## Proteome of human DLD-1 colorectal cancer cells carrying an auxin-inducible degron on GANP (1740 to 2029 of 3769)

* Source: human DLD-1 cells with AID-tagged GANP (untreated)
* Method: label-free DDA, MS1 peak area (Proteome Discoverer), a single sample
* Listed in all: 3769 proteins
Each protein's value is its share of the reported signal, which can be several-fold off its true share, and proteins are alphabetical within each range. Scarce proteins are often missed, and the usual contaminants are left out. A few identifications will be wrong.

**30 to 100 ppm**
ABHD14B (Putative protein-lysine deacylase ABHD14B); ACADSB (Short/branched chain specific acyl-CoA dehydrogenase, mitochondrial); ACO1 (Cytoplasmic aconitate hydratase); ACOT13 (Acyl-coenzyme A thioesterase 13); ADAM9 (Disintegrin and metalloproteinase domain-containing protein 9); ADNP (Activity-dependent neuroprotector homeobox protein); AIP (AH receptor-interacting protein); ALDH16A1 (Aldehyde dehydrogenase family 16 member A1); ALDH6A1 (Methylmalonate-semialdehyde/malonate-semialdehyde dehydrogenase [acylating], mitochondrial); APOBEC3C (DNA dC->dU-editing enzyme APOBEC-3C); APPL1 (DCC-interacting protein 13-alpha); ARF3 (ADP-ribosylation factor 3); ARF6 (ADP-ribosylation factor 6); ARHGAP1 (Rho GTPase-activating protein 1); ARHGEF1 (Rho guanine nucleotide exchange factor 1); ARL3 (ADP-ribosylation factor-like protein 3); ARMC6 (Armadillo repeat-containing protein 6); ATAD3B (ATPase family AAA domain-containing protein 3B); ATP6V1G1 (V-type proton ATPase subunit G 1); BACC1 (BPTF-associated chromatin complex component 1); BCAM (Basal cell adhesion molecule); CD44 (CD44 antigen).
CHAF1B (Chromatin assembly factor 1 subunit B); CISD2 (CDGSH iron-sulfur domain-containing protein 2); CLINT1 (Clathrin interactor 1); CLN6 (Ceroid-lipofuscinosis neuronal protein 6); CLUH (Clustered mitochondria protein homolog); CMAS (N-acylneuraminate cytidylyltransferase); COMMD8 (COMM domain-containing protein 8); COPS5 (COP9 signalosome complex subunit 5); COPS7A (COP9 signalosome complex subunit 7a); COX17 (Cytochrome c oxidase copper chaperone); COX7C (Cytochrome c oxidase subunit 7C, mitochondrial); CPVL (Probable serine carboxypeptidase CPVL); CSNK2A1 (Casein kinase II subunit alpha); CST3 (Cystatin-C); CTSA (Lysosomal protective protein); CUL1 (Cullin-1); DCUN1D5 (DCN1-like protein 5); DCXR (L-xylulose reductase); DDX23 (Probable ATP-dependent RNA helicase DDX23); DDX50 (ATP-dependent RNA helicase DDX50); DDX56 (Probable ATP-dependent RNA helicase DDX56); DHFR (Dihydrofolate reductase).
DHX36 (ATP-dependent DNA/RNA helicase DHX36); DIABLO (Diablo IAP-binding mitochondrial protein); ECI1 (Enoyl-CoA delta isomerase 1, mitochondrial); EEF1A2 (Elongation factor 1-alpha 2); EGFR (Epidermal growth factor receptor); EIF2B2 (Translation initiation factor eIF2B subunit beta); EIF4EBP1 (Eukaryotic translation initiation factor 4E-binding protein 1); ELMOD2 (ELMO domain-containing protein 2); ELOVL1 (Very long chain fatty acid elongase 1); ELP1 (Elongator complex protein 1); EMC2 (ER membrane protein complex subunit 2); EMC7 (Endoplasmic reticulum membrane protein complex subunit 7); EMP2 (Epithelial membrane protein 2); EVPL (Envoplakin); EXOSC9 (Exosome complex component RRP45); FAHD1 (Oxaloacetate tautomerase FAHD1, mitochondrial); FAM3C (Protein FAM3C); FDXR (NADPH:adrenodoxin oxidoreductase, mitochondrial); FKBP5 (Peptidyl-prolyl cis-trans isomerase FKBP5); FNDC3A (Fibronectin type-III domain-containing protein 3A); GALE (UDP-glucose 4-epimerase); GALNT3 (Polypeptide N-acetylgalactosaminyltransferase 3).
GAR1 (H/ACA ribonucleoprotein complex subunit 1); GBF1 (Golgi-specific brefeldin A-resistance guanine nucleotide exchange factor 1); GCDH (Glutaryl-CoA dehydrogenase, mitochondrial); GCSH (Glycine cleavage system H protein, mitochondrial); GDI1 (Rab GDP dissociation inhibitor alpha); GIGYF2 (GRB10-interacting GYF protein 2); GMPPB (Mannose-1-phosphate guanylyltransferase catalytic subunit beta); GNL1 (Guanine nucleotide-binding protein-like 1); GNPNAT1 (Glucosamine 6-phosphate N-acetyltransferase); GOLGA2 (Golgin subfamily A member 2); GTF3C4 (General transcription factor 3C polypeptide 4); GTF3C5 (General transcription factor 3C polypeptide 5); GYS1 (Glycogen [starch] synthase, muscle); HCCS (Holocytochrome c-type synthase); HIBCH (3-hydroxyisobutyryl-CoA hydrolase, mitochondrial); IK (Protein Red); IMP3 (U3 small nucleolar ribonucleoprotein protein IMP3); IPO11 (Importin-11); ITPA (Inosine triphosphate pyrophosphatase); KDM1A (Lysine-specific histone demethylase 1A); LAMP2 (Lysosome-associated membrane glycoprotein 2); LAMTOR2 (Ragulator complex protein LAMTOR2).
LARS2 (Leucine--tRNA ligase, mitochondrial); LAS1L (Ribosomal biogenesis protein LAS1L); LLGL2 (LLGL scribble cell polarity complex component 2); LPP (Lipoma-preferred partner); LSG1 (Large subunit GTPase 1 homolog); LSM1 (U6 snRNA-associated Sm-like protein LSm1); LUC7L3 (Luc7-like protein 3); LYRM7 (Complex III assembly factor LYRM7); MAP2K1 (Dual specificity mitogen-activated protein kinase kinase 1); MAPK3 (Mitogen-activated protein kinase 3); MESD (LRP chaperone MESD); MIX23 (Protein MIX23); MPDU1 (Mannose-P-dolichol utilization defect 1 protein); MRPL1 (Large ribosomal subunit protein uL1m); MRPL3 (Large ribosomal subunit protein uL3m); MRPL44 (Large ribosomal subunit protein mL44); MRPL45 (Large ribosomal subunit protein mL45); MRPL58 (Large ribosomal subunit protein mL62); MRPS28 (Small ribosomal subunit protein bS1m); MRPS7 (Small ribosomal subunit protein uS7m); MTX2 (Metaxin-2); MYCBP (c-Myc-binding protein).
NAXE (NAD(P)H-hydrate epimerase); NCSTN (Nicastrin); NDUFB11 (NADH dehydrogenase [ubiquinone] 1 beta subcomplex subunit 11, mitochondrial); NDUFV2 (NADH dehydrogenase [ubiquinone] flavoprotein 2, mitochondrial); NFU1 (NFU1 iron-sulfur cluster scaffold homolog, mitochondrial); NHLRC2 (NHL repeat-containing protein 2); NIPSNAP2 (Protein NipSnap homolog 2); NIT1 (Deaminated glutathione amidase); NLN (Neurolysin, mitochondrial); NUBP2 (Cytosolic Fe-S cluster assembly factor NUBP2); NUP107 (Nuclear pore complex protein Nup107); NUP37 (Nucleoporin Nup37); NUP43 (Nucleoporin Nup43); OCLN (Occludin); OSBPL8 (Oxysterol-binding protein-related protein 8); PAK1 (Serine/threonine-protein kinase PAK 1); PAPSS2 (Bifunctional 3'-phosphoadenosine 5'-phosphosulfate synthase 2); PDLIM7 (PDZ and LIM domain protein 7); PICALM (Phosphatidylinositol-binding clathrin assembly protein); PIN1 (Peptidyl-prolyl cis-trans isomerase NIMA-interacting 1); PITPNB (Phosphatidylinositol transfer protein beta isoform); PLBD2 (Putative phospholipase B-like 2).
PLOD2 (Procollagen-lysine,2-oxoglutarate 5-dioxygenase 2); PLRG1 (Pleiotropic regulator 1); POLD1 (DNA polymerase delta catalytic subunit); POLR1A (DNA-directed RNA polymerase I subunit RPA1); PPFIBP1 (Liprin-beta-1); PPIL1 (Peptidyl-prolyl cis-trans isomerase-like 1); PPP2CA (Serine/threonine-protein phosphatase 2A catalytic subunit alpha isoform); PPP6C (Serine/threonine-protein phosphatase 6 catalytic subunit); PRPF38A (Pre-mRNA-splicing factor 38A); PTK7 (Inactive tyrosine-protein kinase 7); PTPN11 (Tyrosine-protein phosphatase non-receptor type 11); PWP2 (Periodic tryptophan protein 2 homolog); PYM1 (Partner of Y14 and mago); QRICH1 (Transcriptional regulator QRICH1); RAB3GAP2 (Rab3 GTPase-activating protein non-catalytic subunit); RAB6A (Ras-related protein Rab-6A); RAC1 (Ras-related C3 botulinum toxin substrate 1); RALB (Ras-related protein Ral-B); RBM4 (RNA-binding protein 4); RBX1 (E3 ubiquitin-protein ligase RBX1); REPS1 (RalBP1-associated Eps domain-containing protein 1); RPL7L1 (Ribosomal protein uL30-like).
RPS6KA1 (Ribosomal protein S6 kinase alpha-1); RRP1 (Ribosomal RNA processing protein 1 homolog A); RRP9 (U3 small nucleolar RNA-interacting protein 2); RSRC2 (Arginine/serine-rich coiled-coil protein 2); SAFB2 (Scaffold attachment factor B2); SART1 (U4/U6.U5 tri-snRNP-associated protein 1); SEC11A (Signal peptidase complex catalytic subunit SEC11A); SEC62 (Translocation protein SEC62); SEPTIN10 (Septin-10); SKIC8 (Superkiller complex protein 8); SNRPA (U1 small nuclear ribonucleoprotein A); SNX1 (Sorting nexin-1); SPCS3 (Signal peptidase complex subunit 3); STAT3 (Signal transducer and activator of transcription 3); STRN3 (Striatin-3); STXBP3 (Syntaxin-binding protein 3); SUMO3 (Small ubiquitin-related modifier 3); SUN2 (SUN domain-containing protein 2); TACO1 (Translational activator of cytochrome c oxidase 1); TBRG4 (FAST kinase domain-containing protein 4); TIAL1 (Nucleolysin TIAR); TIMM44 (Mitochondrial import inner membrane translocase subunit TIM44).
TIMM9 (Mitochondrial import inner membrane translocase subunit Tim9); TKFC (Triokinase/FMN cyclase); TOP2B (DNA topoisomerase 2-beta); TRIM21 (E3 ubiquitin-protein ligase TRIM21); TRIM33 (E3 ubiquitin-protein ligase TRIM33); TRNT1 (CCA tRNA nucleotidyltransferase 1, mitochondrial); TSPAN13 (Tetraspanin-13); TTC9C (Tetratricopeptide repeat protein 9C); TXN2 (Thioredoxin, mitochondrial); UBE2G2 (Ubiquitin-conjugating enzyme E2 G2); UFD1 (Ubiquitin recognition factor in ER-associated degradation protein 1); UNC119 (Protein unc-119 homolog A); UNC13D (Protein unc-13 homolog D); USP15 (Ubiquitin carboxyl-terminal hydrolase 15); USP9X (Ubiquitin carboxyl-terminal hydrolase 9X); UTP18 (U3 small nucleolar RNA-associated protein 18 homolog); VAMP3 (Vesicle-associated membrane protein 3); VAMP8 (Vesicle-associated membrane protein 8); VPS26A (Vacuolar protein sorting-associated protein 26A); WDHD1 (WD repeat and HMG-box DNA-binding protein 1); WDR75 (WD repeat-containing protein 75); WTAP (Pre-mRNA-splicing regulator WTAP).
XAB2 (Pre-mRNA-splicing factor SYF1); XPNPEP3 (Xaa-Pro aminopeptidase 3); YBX3 (Y-box-binding protein 3); YES1 (Tyrosine-protein kinase Yes); YLPM1 (YLP motif-containing protein 1); YTHDF2 (YTH domain-containing family protein 2).

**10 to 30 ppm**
ADAM10 (Disintegrin and metalloproteinase domain-containing protein 10); AP3M1 (AP-3 complex subunit mu-1); ARHGEF16 (Rho guanine nucleotide exchange factor 16); ARMT1 (Damage-control phosphatase ARMT1); AUP1 (Lipid droplet-regulating VLDL assembly factor AUP1); BAIAP2 (BAR/IMD domain-containing adapter protein 2); BAIAP2L1 (BAR/IMD domain-containing adapter protein 2-like 1); BMS1 (Ribosome biogenesis protein BMS1 homolog); BNIP1 (Vesicle transport protein SEC20); C11orf54 (Ester hydrolase C11orf54); C12orf57 (Protein C10); CCDC134 (Coiled-coil domain-containing protein 134); CHMP5 (Charged multivesicular body protein 5); CIAO2B (Cytosolic iron-sulfur assembly component 2B); CKS1B (Cyclin-dependent kinases regulatory subunit 1); CLIP1 (CAP-Gly domain-containing linker protein 1); CRAT (Carnitine O-acetyltransferase).
CSTF3 (Cleavage stimulation factor subunit 3); CTBP1 (C-terminal-binding protein 1); DDX54 (ATP-dependent RNA helicase DDX54); DYNLT1 (Dynein light chain Tctex-type 1); EIF1AX (Eukaryotic translation initiation factor 1A, X-chromosomal); ENSA (Alpha-endosulfine); ERLIN1 (Erlin-1); EXOSC10 (Exosome complex component 10); FKBP9 (Peptidyl-prolyl cis-trans isomerase FKBP9); GBE1 (1,4-alpha-glucan-branching enzyme); GCC2 (GRIP and coiled-coil domain-containing protein 2); GEMIN5 (Gem-associated protein 5); GID8 (Glucose-induced degradation protein 8 homolog); GINS3 (DNA replication complex GINS protein PSF3); GMPR2 (GMP reductase 2); GNA13 (Guanine nucleotide-binding protein subunit alpha-13); HECTD1 (E3 ubiquitin-protein ligase HECTD1).
HELLS (Lymphoid-specific helicase); HGH1 (Protein HGH1 homolog); ISOC2 (Isochorismatase domain-containing protein 2); LARP1 (La-related protein 1); LLPH (Protein LLP homolog); LPCAT1 (Lysophosphatidylcholine acyltransferase 1); LYPLA2 (Acyl-protein thioesterase 2); MAP2K2 (Dual specificity mitogen-activated protein kinase kinase 2); MGMT (Methylated-DNA--protein-cysteine methyltransferase); MRPL11 (Large ribosomal subunit protein uL11m); MRPL37 (Large ribosomal subunit protein mL37); MRPL47 (Large ribosomal subunit protein uL29m); MRPL53 (Large ribosomal subunit protein mL53); NAE1 (NEDD8-activating enzyme E1 regulatory subunit); NCBP2 (Nuclear cap-binding protein subunit 2); NDUFB1 (NADH dehydrogenase [ubiquinone] 1 beta subcomplex subunit 1); NPTN (Neuroplastin).
NUDCD2 (NudC domain-containing protein 2); NXN (Nucleoredoxin); PBDC1 (Protein PBDC1); PIH1D1 (PIH1 domain-containing protein 1); POLDIP3 (Polymerase delta-interacting protein 3); PPHLN1 (Periphilin-1); PPP4R2 (Serine/threonine-protein phosphatase 4 regulatory subunit 2); PRKACA (cAMP-dependent protein kinase catalytic subunit alpha); PTTG1IP (Pituitary tumor-transforming gene 1 protein-interacting protein); PUM1 (Pumilio homolog 1); PUS7 (Pseudouridylate synthase 7 homolog); RBM47 (RNA-binding protein 47); RGS10 (Regulator of G-protein signaling 10); RIOX2 (Ribosomal oxygenase 2); RNASET2 (Ribonuclease T2); ROCK1 (Rho-associated protein kinase 1); RP2 (Protein XRP2).
RTN3 (Reticulon-3); SCYL1 (N-terminal kinase-like protein); SDHB (Succinate dehydrogenase [ubiquinone] iron-sulfur subunit, mitochondrial); SEC24B (Protein transport protein Sec24B); SEPTIN8 (Septin-8); SIN3A (Paired amphipathic helix protein Sin3a); SRP19 (Signal recognition particle 19 kDa protein); TBCE (Tubulin-specific chaperone E); TCEA1 (Transcription elongation factor A protein 1); TMX2 (Thioredoxin-related transmembrane protein 2); TP53BP1 (TP53-binding protein 1); TSG101 (Tumor susceptibility gene 101 protein); UBLCP1 (Ubiquitin-like domain-containing CTD phosphatase 1); VPS28 (Vacuolar protein sorting-associated protein 28 homolog); VPS4A (Vacuolar protein sorting-associated protein 4A); VPS4B (Vacuolar protein sorting-associated protein 4B); WDR18 (WD repeat-containing protein 18).
YARS2 (Tyrosine--tRNA ligase, mitochondrial).